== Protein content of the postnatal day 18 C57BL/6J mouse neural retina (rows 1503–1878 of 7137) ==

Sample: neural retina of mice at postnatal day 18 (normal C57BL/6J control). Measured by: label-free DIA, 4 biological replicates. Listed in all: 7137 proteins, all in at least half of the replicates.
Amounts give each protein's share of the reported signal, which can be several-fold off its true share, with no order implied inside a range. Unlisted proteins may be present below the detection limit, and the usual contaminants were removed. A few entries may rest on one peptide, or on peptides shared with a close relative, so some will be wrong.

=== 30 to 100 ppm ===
- Aamdc (Mth938 domain-containing protein) [Q8R0P4]
- Aarsd1 (Alanyl-tRNA editing protein Aarsd1) [Q3THG9]
- Abcb11 (Bile salt export pump) [Q9QY30]
- Abce1 (ATP-binding cassette sub-family E member 1) [P61222]
- Abcf1 (ATP-binding cassette sub-family F member 1) [Q6P542]
- Abhd10 (Palmitoyl-protein thioesterase ABHD10, mitochondrial) [Q6PE15]
- Abhd12 (Lysophosphatidylserine lipase ABHD12) [Q99LR1]
- Abhd14b (Putative protein-lysine deacylase ABHD14B) [Q8VCR7]
- Abhd16a (Phosphatidylserine lipase ABHD16A) [Q9Z1Q2]
- Abi1 (Abl interactor 1) [Q8CBW3]
- Acad8 (Isobutyryl-CoA dehydrogenase, mitochondrial) [Q9D7B6]
- Acadl (Long-chain specific acyl-CoA dehydrogenase, mitochondrial) [P51174]
- Acss2 (Acetyl-coenzyme A synthetase, cytoplasmic) [Q9QXG4]
- Actbl2 (Beta-actin-like protein 2) [Q8BFZ3]
- Acy1 (Aminoacylase-1) [Q99JW2]
- Add2 (Beta-adducin) [Q9QYB8]
- Adk (Adenosine kinase) [P55264]
- Adnp (Activity-dependent neuroprotector homeobox protein) [Q9Z103]
- Ado (2-aminoethanethiol dioxygenase) [Q6PDY2]
- Afdn (Afadin) [Q9QZQ1]
- Afg3l2 (Mitochondrial inner membrane m-AAA protease component AFG3L2) [Q8JZQ2]
- Agpat1 (1-acyl-sn-glycerol-3-phosphate acyltransferase alpha) [O35083]
- Agrn (Agrin) [A2ASQ1]
- Ak2 (Adenylate kinase 2, mitochondrial) [Q9WTP6]
- Alad (Delta-aminolevulinic acid dehydratase) [P10518]
- Aldh1l1 (Cytosolic 10-formyltetrahydrofolate dehydrogenase) [Q8R0Y6]
- Aldh9a1 (4-trimethylaminobutyraldehyde dehydrogenase) [Q9JLJ2]
- Alkbh5 (RNA demethylase ALKBH5) [Q3TSG4]
- Ampd2 (AMP deaminase 2) [Q9DBT5]
- Ankzf1 (tRNA endonuclease ANKZF1) [Q80UU1]
- Ap1g1 (AP-1 complex subunit gamma-1) [P22892]
- Apoe (Apolipoprotein E) [P08226]
- Apoo (MICOS complex subunit Mic26) [Q9DCZ4]
- Appl2 (DCC-interacting protein 13-beta) [Q8K3G9]
- Arhgef7 (Rho guanine nucleotide exchange factor 7) [Q9ES28]
- Arl1 (ADP-ribosylation factor-like protein 1) [P61211]
- Arl14 (ADP-ribosylation factor-like protein 14) [Q3SXC5]
- Arl6 (ADP-ribosylation factor-like protein 6) [O88848]
- Arl6ip5 (PRA1 family protein 3) [Q8R5J9]
- Arr3 (Arrestin-C) [Q9EQP6]
- Atad1 (Outer mitochondrial transmembrane helix translocase) [Q9D5T0]
- Atad3a (ATPase family AAA domain-containing protein 3A) [Q925I1]
- Atg3 (Ubiquitin-like-conjugating enzyme ATG3) [Q9CPX6]
- Atp5mg (ATP synthase F(0) complex subunit g, mitochondrial) [Q9CPQ8]
- Atxn2l (Ataxin-2-like protein) [Q7TQH0]
- Bbs1 (BBSome complex member BBS1) [Q3V3N7]
- Bbs2 (BBSome complex member BBS2) [Q9CWF6]
- Bbs7 (BBSome complex member BBS7) [Q8K2G4]
- Bbs9 (Protein PTHB1) [Q811G0]
- Bpnt2 (Golgi-resident adenosine 3',5'-bisphosphate 3'-phosphatase) [Q80V26]
- Bud31 (Protein BUD31 homolog) [Q6PGH1]
- Cacna2d1 (Voltage-dependent calcium channel subunit alpha-2/delta-1) [O08532]
- Cad (Multifunctional protein CAD) [B2RQC6]
- Camk2a (Calcium/calmodulin-dependent protein kinase type II subunit alpha) [P11798]
- Cbr3 (Carbonyl reductase [NADPH] 3) [Q8K354]
- Ccdc28b (Coiled-coil domain-containing protein 28B) [Q8CEG5]
- Ccdc47 (PAT complex subunit CCDC47) [Q9D024]
- Cdc42 (Cell division control protein 42 homolog) [P60766]
- Cfdp1 (Craniofacial development protein 1) [O88271]
- Cfl2 (Cofilin-2) [P45591]
- Cggbp1 (CGG triplet repeat-binding protein 1) [Q8BHG9]
- Chkb (Choline/ethanolamine kinase) [O55229]
- Ckap5 (Cytoskeleton-associated protein 5) [A2AGT5]
- Clasp1 (CLIP-associating protein 1) [Q80TV8]
- Clasp2 (CLIP-associating protein 2) [Q8BRT1]
- Clu (Clusterin) [Q06890]
- Cmtr1 (Cap-specific mRNA (nucleoside-2'-O-)-methyltransferase 1) [Q9DBC3]
- Cnih4 (Protein cornichon homolog 4) [Q9CX13]
- Cnn3 (Calponin-3) [Q9DAW9]
- Coasy (Bifunctional coenzyme A synthase) [Q9DBL7]
- Coro7 (Coronin-7) [Q9D2V7]
- Cox6a1 (Cytochrome c oxidase subunit 6A1, mitochondrial) [P43024]
- Cpne5 (Copine-5) [Q8JZW4]
- Cpsf1 (Cleavage and polyadenylation specificity factor subunit 1) [Q9EPU4]
- Cpt2 (Carnitine O-palmitoyltransferase 2, mitochondrial) [P52825]
- Crkl (Crk-like protein) [P47941]
- Crot (Peroxisomal carnitine O-octanoyltransferase) [Q9DC50]
- Cstf2 (Cleavage stimulation factor subunit 2) [Q8BIQ5]
- Ctnnd1 (Catenin delta-1) [P30999]
- Ctsa (Lysosomal protective protein) [P16675]
- Cttn (Src substrate cortactin) [Q60598]
- Cul2 (Cullin-2) [Q9D4H8]
- Cuta (Protein CutA) [Q9CQ89]
- Dcaf8 (DDB1- and CUL4-associated factor 8) [Q8N7N5]
- Dcakd (Dephospho-CoA kinase domain-containing protein) [Q8BHC4]
- Dguok (Deoxyguanosine kinase, mitochondrial) [Q9QX60]
- Diras2 (GTP-binding protein Di-Ras2) [Q5PR73]
- Dis3 (Exosome complex exonuclease RRP44) [Q9CSH3]
- Dnajc11 (DnaJ homolog subfamily C member 11) [Q5U458]
- Dnajc9 (DnaJ homolog subfamily C member 9) [Q91WN1]
- Dpf3 (Zinc finger protein DPF3) [P58269]
- Dpm1 (Dolichol-phosphate mannosyltransferase subunit 1) [O70152]
- Dtd1 (D-aminoacyl-tRNA deacylase 1) [Q9DD18]
- Dync1li2 (Cytoplasmic dynein 1 light intermediate chain 2) [Q6PDL0]
- Ebp (3-beta-hydroxysteroid-Delta(8),Delta(7)-isomerase) [P70245]
- Edc4 (Enhancer of mRNA-decapping protein 4) [Q3UJB9]
- Eif3m (Eukaryotic translation initiation factor 3 subunit M) [Q99JX4]
- Eif4g3 (Eukaryotic translation initiation factor 4 gamma 3) [Q80XI3]
- Eif6 (Eukaryotic translation initiation factor 6) [O55135]
- Elovl4 (Very long chain fatty acid elongase 4) [Q9EQC4]
- Elp3 (Elongator complex protein 3) [Q9CZX0]
- Emc3 (ER membrane protein complex subunit 3) [Q99KI3]
- Emc8 (ER membrane protein complex subunit 8) [O70378]
- Eml6 (Echinoderm microtubule-associated protein-like 6) [Q5SQM0]
- Ephb1 (Ephrin type-B receptor 1) [Q8CBF3]
- Epn1 (Epsin-1) [Q80VP1]
- Eps15l1 (Epidermal growth factor receptor substrate 15-like 1) [Q60902]
- Erp44 (Endoplasmic reticulum resident protein 44) [Q9D1Q6]
- Exosc2 (Exosome complex component RRP4) [Q8VBV3]
- Ezr (Ezrin) [P26040]
- Faf2 (FAS-associated factor 2) [Q3TDN2]
- Fbll1 (RNA 2'-O-methyltransferase FBLL1) [Q80WS3]
- Fn3k (Fructosamine-3-kinase) [Q9ER35]
- Fn3krp (Ketosamine-3-kinase) [Q8K274]
- Frg1 (Protein FRG1) [P97376]
- Fth1 (Ferritin heavy chain) [P09528]
- Fto (Alpha-ketoglutarate-dependent dioxygenase FTO) [Q8BGW1]
- Fuom (Fucose mutarotase) [Q8R2K1]
- Fxr2 (RNA-binding protein FXR2) [Q9WVR4]
- Fyn (Tyrosine-protein kinase Fyn) [P39688]
- Gabpa (GA-binding protein alpha chain) [Q00422]
- Gak (Cyclin-G-associated kinase) [Q99KY4]
- Galk1 (Galactokinase) [Q9R0N0]
- Galk2 (N-acetylgalactosamine kinase) [Q68FH4]
- Gbe1 (1,4-alpha-glucan-branching enzyme) [Q9D6Y9]
- Gde1 (Glycerophosphodiester phosphodiesterase 1) [Q9JL56]
- Gfus (GDP-L-fucose synthase) [P23591]
- Ggps1 (Geranylgeranyl pyrophosphate synthase) [Q9WTN0]
- Ghitm (Growth hormone-inducible transmembrane protein) [Q91VC9]
- Glrx3 (Glutaredoxin-3) [Q9CQM9]
- Gmfb (Glia maturation factor beta) [Q9CQI3]
- Gng13 (Guanine nucleotide-binding protein G(I)/G(S)/G(O) subunit gamma-13) [Q9JMF3]
- Gpd1l (Glycerol-3-phosphate dehydrogenase 1-like protein) [Q3ULJ0]
- Gspt1 (Eukaryotic peptide chain release factor GTP-binding subunit ERF3A) [Q8R050]
- Gtf3c1 (General transcription factor 3C polypeptide 1) [Q8K284]
- Guca1a (Guanylyl cyclase-activating protein 1) [P43081]
- Gucy1a1 (Guanylate cyclase soluble subunit alpha-1) [Q9ERL9]
- Hfm1 (Probable ATP-dependent DNA helicase HFM1) [D3Z4R1]
- Hibch (3-hydroxyisobutyryl-CoA hydrolase, mitochondrial) [Q8QZS1]
- Hint2 (Adenosine 5'-monophosphoramidase HINT2) [Q9D0S9]
- Hkdc1 (Hexokinase HKDC1) [Q91W97]
- Hook3 (Protein Hook homolog 3) [Q8BUK6]
- Hpcal1 (Hippocalcin-like protein 1) [P62748]
- Hsd17b10 (3-hydroxyacyl-CoA dehydrogenase type-2) [O08756]
- Hsd17b8 ((3R)-3-hydroxyacyl-CoA dehydrogenase) [P50171]
- Icmt (Protein-S-isoprenylcysteine O-methyltransferase) [Q9EQK7]
- Iglon5 (IgLON family member 5) [Q8HW98]
- Ilkap (Integrin-linked kinase-associated serine/threonine phosphatase 2C) [Q8R0F6]
- Impg2 (Interphotoreceptor matrix proteoglycan 2) [Q80XH2]
- Ipo9 (Importin-9) [Q91YE6]
- Iqsec1 (IQ motif and SEC7 domain-containing protein 1) [Q8R0S2]
- Iqsec2 (IQ motif and SEC7 domain-containing protein 2) [Q5DU25]
- Iqsec3 (IQ motif and SEC7 domain-containing protein 3) [Q3TES0]
- Ivd (Isovaleryl-CoA dehydrogenase, mitochondrial) [Q9JHI5]
- Kctd12 (BTB/POZ domain-containing protein KCTD12) [Q6WVG3]
- Kdm1a (Lysine-specific histone demethylase 1A) [Q6ZQ88]
- Kdm3b (Lysine-specific demethylase 3B) [Q6ZPY7]
- Kif1a (Kinesin-like protein KIF1A) [P33173]
- Kif23 (Kinesin-like protein KIF23) [E9Q5G3]
- Kifc3 (Kinesin-like protein KIFC3) [O35231]
- Kmt5c (Histone-lysine N-methyltransferase KMT5C) [Q6Q783]
- Kpna1 (Importin subunit alpha-5) [Q60960]
- Lamp1 (Lysosome-associated membrane glycoprotein 1) [P11438]
- Lamp2 (Lysosome-associated membrane glycoprotein 2) [P17047]
- Lamtor4 (Ragulator complex protein LAMTOR4) [Q8CF66]
- Larp7 (La-related protein 7) [Q05CL8]
- Las1l (Ribosomal biogenesis protein LAS1L) [A2BE28]
- Lman2 (Vesicular integral-membrane protein VIP36) [Q9DBH5]
- Lmna (Prelamin-A/C) [P48678]
- Lonp1 (Lon protease homolog, mitochondrial) [Q8CGK3]
- Lsm14a (Protein LSM14 homolog A) [Q8K2F8]
- Lsm5 (U6 snRNA-associated Sm-like protein LSm5) [P62322]
- Luc7l2 (Putative RNA-binding protein Luc7-like 2) [Q7TNC4]
- Lyn (Tyrosine-protein kinase Lyn) [P25911]
- Lypla2 (Acyl-protein thioesterase 2) [Q9WTL7]
- Lztfl1 (Leucine zipper transcription factor-like protein 1) [Q9JHQ5]
- M6pr (Cation-dependent mannose-6-phosphate receptor) [P24668]
- Mab21l1 (Putative nucleotidyltransferase MAB21L1) [O70299]
- Macf1 (Microtubule-actin cross-linking factor 1, isoforms 1/2/3/4) [Q9QXZ0]
- Map2k1 (Dual specificity mitogen-activated protein kinase kinase 1) [P31938]
- Map2k2 (Dual specificity mitogen-activated protein kinase kinase 2) [Q63932]
- Map7d3 (MAP7 domain-containing protein 3) [A2AEY4]
- Marchf5 (E3 ubiquitin-protein ligase MARCHF5) [Q3KNM2]
- Mat2b (Methionine adenosyltransferase 2 subunit beta) [Q99LB6]
- Memo1 (Protein MEMO1) [Q91VH6]
- Mest (Mesoderm-specific transcript protein) [Q07646]
- Mfap1a (Microfibrillar-associated protein 1A) [C0HKD8]
- Mfn2 (Mitofusin-2) [Q80U63]
- Mpp1 (55 kDa erythrocyte membrane protein) [P70290]
- Msra (Mitochondrial peptide methionine sulfoxide reductase) [Q9D6Y7]
- Mtap (S-methyl-5'-thioadenosine phosphorylase) [Q9CQ65]
- Mtarc2 (Mitochondrial amidoxime reducing component 2) [Q922Q1]
- Mtco1 (Cytochrome c oxidase subunit 1) [P00397]
- Mtdh (Protein LYRIC) [Q80WJ7]
- Mtfp1 (Mitochondrial fission process protein 1) [Q9CRB8]
- Mtor (Serine/threonine-protein kinase mTOR) [Q9JLN9]
- Myl12b (Myosin regulatory light chain 12B) [Q3THE2]
- Naa15 (N-alpha-acetyltransferase 15, NatA auxiliary subunit) [Q80UM3]
- Nampt (Nicotinamide phosphoribosyltransferase) [Q99KQ4]
- Nans (N-acetylneuraminate-9-phosphate synthase) [Q99J77]
- Nav3 (Neuron navigator 3) [Q80TN7]
- Ncoa5 (Nuclear receptor coactivator 5) [Q91W39]
- Ndrg4 (Protein NDRG4) [Q8BTG7]
- Ndufb7 (NADH dehydrogenase [ubiquinone] 1 beta subcomplex subunit 7) [Q9CR61]
- Nfyb (Nuclear transcription factor Y subunit beta) [P63139]
- Nid1 (Nidogen-1) [P10493]
- Nif3l1 (NIF3-like protein 1) [Q9EQ80]
- Nolc1 (Nucleolar and coiled-body phosphoprotein 1) [E9Q5C9]
- Nploc4 (Nuclear protein localization protein 4 homolog) [P60670]
- Nrdc (Nardilysin) [Q8BHG1]
- Nrxn3 (Neurexin-3) [Q6P9K9]
- Nudt10 (Diphosphoinositol polyphosphate phosphohydrolase 3-alpha) [P0C027]
- Nudt14 (Uridine diphosphate glucose pyrophosphatase NUDT14) [Q9D142]
- Numa1 (Nuclear mitotic apparatus protein 1) [E9Q7G0]
- Nup107 (Nuclear pore complex protein Nup107) [Q8BH74]
- Nup155 (Nuclear pore complex protein Nup155) [Q99P88]
- Nup210 (Nuclear pore membrane glycoprotein 210) [Q9QY81]
- Nup214 (Nuclear pore complex protein Nup214) [Q80U93]
- Nxf1 (Nuclear RNA export factor 1) [Q99JX7]
- Ogt (UDP-N-acetylglucosamine--peptide N-acetylglucosaminyltransferase 110 kDa subunit) [Q8CGY8]
- Opn1mw (Medium-wave-sensitive opsin 1) [O35599]
- Osgep (tRNA N6-adenosine threonylcarbamoyltransferase) [Q8BWU5]
- Oxr1 (Oxidation resistance protein 1) [Q4KMM3]
- Pak2 (Serine/threonine-protein kinase PAK 2) [Q8CIN4]
- Pbrm1 (Protein polybromo-1) [Q8BSQ9]
- Pc (Pyruvate carboxylase, mitochondrial) [Q05920]
- Pcbd1 (Pterin-4-alpha-carbinolamine dehydratase) [P61458]
- Pcnp (PEST proteolytic signal-containing nuclear protein) [Q6P8I4]
- Pcyox1l (Prenylcysteine oxidase 1-like) [Q8C7K6]
- Pdcd6 (Programmed cell death protein 6) [P12815]
- Pdcl (Phosducin-like protein) [Q9DBX2]
- Pdlim3 (PDZ and LIM domain protein 3) [O70209]
- Pdlim5 (PDZ and LIM domain protein 5) [Q8CI51]
- Pds5a (Sister chromatid cohesion protein PDS5 homolog A) [Q6A026]
- Pds5b (Sister chromatid cohesion protein PDS5 homolog B) [Q4VA53]
- Pef1 (Peflin) [Q8BFY6]
- Pepd (Xaa-Pro dipeptidase) [Q11136]
- Pex5l (PEX5-related protein) [Q8C437]
- Pfdn6 (Prefoldin subunit 6) [Q03958]
- Pfkfb2 (6-phosphofructo-2-kinase/fructose-2,6-bisphosphatase 2) [P70265]
- Pgrmc1 (Membrane-associated progesterone receptor component 1) [O55022]
- Pgrmc2 (Membrane-associated progesterone receptor component 2) [Q80UU9]
- Pip4k2b (Phosphatidylinositol 5-phosphate 4-kinase type-2 beta) [Q80XI4]
- Pip4k2c (Phosphatidylinositol 5-phosphate 4-kinase type-2 gamma) [Q91XU3]
- Pip4p1 (Type 1 phosphatidylinositol 4,5-bisphosphate 4-phosphatase) [Q3TWL2]
- Pip5k1c (Phosphatidylinositol 4-phosphate 5-kinase type-1 gamma) [O70161]
- Pitpnb (Phosphatidylinositol transfer protein beta isoform) [P53811]
- Pitpnc1 (Cytoplasmic phosphatidylinositol transfer protein 1) [Q8K4R4]
- Plaa (Phospholipase A-2-activating protein) [P27612]
- Plekhf1 (Pleckstrin homology domain-containing family F member 1) [Q3TB82]
- Plrg1 (Pleiotropic regulator 1) [Q922V4]
- Plxnb2 (Plexin-B2) [B2RXS4]
- Pogz (Pogo transposable element with ZNF domain) [Q8BZH4]
- Poldip3 (Polymerase delta-interacting protein 3) [Q8BG81]
- Polr2b (DNA-directed RNA polymerase II subunit RPB2) [Q8CFI7]
- Polr2c (DNA-directed RNA polymerase II subunit RPB3) [P97760]
- Ppm1b (Protein phosphatase 1B) [P36993]
- Ppp2r2a (Serine/threonine-protein phosphatase 2A 55 kDa regulatory subunit B alpha isoform) [Q6P1F6]
- Ppp3cc (Serine/threonine-protein phosphatase 2B catalytic subunit gamma isoform) [P48455]
- Ppp4c (Serine/threonine-protein phosphatase 4 catalytic subunit) [P97470]
- Ppp6c (Serine/threonine-protein phosphatase 6 catalytic subunit) [Q9CQR6]
- Praf2 (PRA1 family protein 2) [Q9JIG8]
- Prdx4 (Peroxiredoxin-4) [O08807]
- Preb (Guanine nucleotide-exchange factor SEC12) [Q9WUQ2]
- Prkaca (cAMP-dependent protein kinase catalytic subunit alpha) [P05132]
- Prkra (Interferon-inducible double-stranded RNA-dependent protein kinase activator A) [Q9WTX2]
- Prp4k (Serine/threonine-protein kinase PRP4 homolog) [Q61136]
- Prpf3 (U4/U6 small nuclear ribonucleoprotein Prp3) [Q922U1]
- Prpf31 (U4/U6 small nuclear ribonucleoprotein Prp31) [Q8CCF0]
- Prpf38a (Pre-mRNA-splicing factor 38A) [Q4FK66]
- Prpf4 (U4/U6 small nuclear ribonucleoprotein Prp4) [Q9DAW6]
- Prxl2a (Peroxiredoxin-like 2A) [Q9CYH2]
- Psmd9 (26S proteasome non-ATPase regulatory subunit 9) [Q9CR00]
- Psmf1 (Proteasome inhibitor PI31 subunit) [Q8BHL8]
- Psph (Phosphoserine phosphatase) [Q99LS3]
- Purg (Purine-rich element-binding protein gamma) [Q8R4E6]
- Rab35 (Ras-related protein Rab-35) [Q6PHN9]
- Rab3c (Ras-related protein Rab-3C) [P62823]
- Rab4b (Ras-related protein Rab-4B) [Q91ZR1]
- Rabif (Guanine nucleotide exchange factor MSS4) [Q91X96]
- Rae1 (mRNA export factor) [Q8C570]
- Ranbp2 (E3 SUMO-protein ligase RanBP2) [Q9ERU9]
- Rap2a (Ras-related protein Rap-2a) [Q80ZJ1]
- Rbbp9 (Serine hydrolase RBBP9) [O88851]
- Rbm12 (RNA-binding protein 12) [Q8R4X3]
- Rbm17 (Splicing factor 45) [Q8JZX4]
- Rbm22 (Pre-mRNA-splicing factor RBM22) [Q8BHS3]
- Rcn1 (Reticulocalbin-1) [Q05186]
- Ring1 (E3 ubiquitin-protein ligase RING1) [O35730]
- Rnmt (mRNA cap guanine-N(7) methyltransferase) [Q9D0L8]
- Rogdi (Protein rogdi homolog) [Q3TDK6]
- Rpa1 (Replication protein A 70 kDa DNA-binding subunit) [Q8VEE4]
- Rpl28 (Large ribosomal subunit protein eL28) [P41105]
- Samd7 (Sterile alpha motif domain-containing protein 7) [Q8C8Y5]
- Sar1b (Small COPII coat GTPase SAR1B) [Q9CQC9]
- Sart1 (U4/U6.U5 tri-snRNP-associated protein 1) [Q9Z315]
- Scai (Protein SCAI) [Q8C8N2]
- Scfd1 (Sec1 family domain-containing protein 1) [Q8BRF7]
- Sdr39u1 (Epimerase family protein SDR39U1) [Q5M8N4]
- Sec13 (Protein SEC13 homolog) [Q9D1M0]
- Sec23ip (SEC23-interacting protein) [Q6NZC7]
- Sec61a1 (Protein transport protein Sec61 subunit alpha isoform 1) [P61620]
- Sec61b (Protein transport protein Sec61 subunit beta) [Q9CQS8]
- Sec61g (Protein transport protein Sec61 subunit gamma) [P60060]
- Septin11 (Septin-11) [Q8C1B7]
- Septin4 (Septin-4) [P28661]
- Setd3 (Actin-histidine N-methyltransferase) [Q91WC0]
- Sf3b5 (Splicing factor 3B subunit 5) [Q923D4]
- Sf3b6 (Splicing factor 3B subunit 6) [P59708]
- Sfxn3 (Sideroflexin-3) [Q91V61]
- Sfxn5 (Sideroflexin-5) [Q925N0]
- Sgta (Small glutamine-rich tetratricopeptide repeat-containing protein alpha) [Q8BJU0]
- Slc2a3 (Solute carrier family 2, facilitated glucose transporter member 3) [P32037]
- Slc38a3 (Sodium-coupled neutral amino acid transporter 3) [Q9DCP2]
- Slc44a1 (Choline transporter-like protein 1) [Q6X893]
- Slc4a10 (Sodium-driven chloride bicarbonate exchanger) [Q5DTL9]
- Smap1 (Stromal membrane-associated protein 1) [Q91VZ6]
- Smchd1 (Structural maintenance of chromosomes flexible hinge domain-containing protein 1) [Q6P5D8]
- Smndc1 (Survival of motor neuron-related-splicing factor 30) [Q8BGT7]
- Son (Protein SON) [Q9QX47]
- Sptb (Spectrin beta chain, erythrocytic) [P15508]
- Src (Proto-oncogene tyrosine-protein kinase Src) [P05480]
- Srm (Spermidine synthase) [Q64674]
- Srp14 (Signal recognition particle 14 kDa protein) [P16254]
- Srp54 (Signal recognition particle subunit SRP54) [P14576]
- Srp68 (Signal recognition particle subunit SRP68) [Q8BMA6]
- Srprb (Signal recognition particle receptor subunit beta) [P47758]
- Srsf6 (Serine/arginine-rich splicing factor 6) [Q3TWW8]
- Srsf9 (Serine/arginine-rich splicing factor 9) [Q9D0B0]
- Stag1 (Cohesin subunit SA-1) [Q9D3E6]
- Stag2 (Cohesin subunit SA-2) [O35638]
- Stard9 (StAR-related lipid transfer protein 9) [Q80TF6]
- Sugp2 (SURP and G-patch domain-containing protein 2) [Q8CH09]
- Syn2 (Synapsin-2) [Q64332]
- Taf1a (TATA box-binding protein-associated factor RNA polymerase I subunit A) [P97357]
- Tamm41 (Phosphatidate cytidylyltransferase, mitochondrial) [Q3TUH1]
- Tecpr1 (Tectonin beta-propeller repeat-containing protein 1) [Q80VP0]
- Tfrc (Transferrin receptor protein 1) [Q62351]
- Thoc1 (THO complex subunit 1) [Q8R3N6]
- Thoc2 (THO complex subunit 2) [B1AZI6]
- Thoc6 (THO complex subunit 6 homolog) [Q5U4D9]
- Tiprl (TIP41-like protein) [Q8BH58]
- Tjp2 (Tight junction protein 2) [Q9Z0U1]
- Tm9sf2 (Transmembrane 9 superfamily member 2) [P58021]
- Tmem19 (Transmembrane protein 19) [Q91W52]
- Tmod2 (Tropomodulin-2) [Q9JKK7]
- Tollip (Toll-interacting protein) [Q9QZ06]
- Tp53bp1 (TP53-binding protein 1) [P70399]
- Tpm4 (Tropomyosin alpha-4 chain) [Q6IRU2]
- Tpp2 (Tripeptidyl-peptidase 2) [Q64514]
- Trappc4 (Trafficking protein particle complex subunit 4) [Q9ES56]
- Trim2 (Tripartite motif-containing protein 2) [Q9ESN6]
- Trir (Telomerase RNA component interacting RNase) [Q9D735]
- Tsr2 (Pre-rRNA-processing protein TSR2 homolog) [Q8C8T8]
- Ttc8 (Tetratricopeptide repeat protein 8) [Q8VD72]
- Txndc5 (Thioredoxin domain-containing protein 5) [Q91W90]
- Ubxn6 (UBX domain-containing protein 6) [Q99PL6]
- Ubxn7 (UBX domain-containing protein 7) [Q6P5G6]
- Uchl5 (Ubiquitin carboxyl-terminal hydrolase isozyme L5) [Q9WUP7]
- Ufc1 (Ubiquitin-fold modifier-conjugating enzyme 1) [Q9CR09]
- Ufd1 (Ubiquitin recognition factor in ER-associated degradation protein 1) [P70362]
- Ufm1 (Ubiquitin-fold modifier 1) [P61961]
- Vbp1 (Prefoldin subunit 3) [P61759]
- Vps11 (Vacuolar protein sorting-associated protein 11 homolog) [Q91W86]
- Vps25 (Vacuolar protein-sorting-associated protein 25) [Q9CQ80]
- Vps28 (Vacuolar protein sorting-associated protein 28 homolog) [Q9D1C8]
- Vps45 (Vacuolar protein sorting-associated protein 45) [P97390]
- Vps52 (Vacuolar protein sorting-associated protein 52 homolog) [Q8C754]
- Wbp11 (WW domain-binding protein 11) [Q923D5]
- Wdr11 (WD repeat-containing protein 11) [Q8K1X1]
- Wdr5 (WD repeat-containing protein 5) [P61965]
- Xpo7 (Exportin-7) [Q9EPK7]
- Xrcc5 (X-ray repair cross-complementing protein 5) [P27641]
- Yif1b (Protein YIF1B) [Q9CX30]
- Znf22 (Zinc finger protein 22) [Q9ERU3]
- Znf512 (Zinc finger protein 512) [Q69Z99]